**COL1A2 (Collagen type I alpha 2 chain) in Felis catus**

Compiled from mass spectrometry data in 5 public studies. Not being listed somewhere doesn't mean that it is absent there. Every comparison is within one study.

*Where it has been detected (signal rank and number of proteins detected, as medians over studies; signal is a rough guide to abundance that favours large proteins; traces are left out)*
- connective tissue: no. 7 of 1800 (1 study)
- heart: no. 150 of 530 (1 study)
- adipose tissue: no. 160 of 350 (1 study)
- blood serum: no. 620 of 1600 (1 study)
- skeletal muscle: no. 960 of 2100 (1 study)
- oocytes: no. 1600 of 3200 (1 study)
- renal medulla: no. 1400 of 2400 (1 study)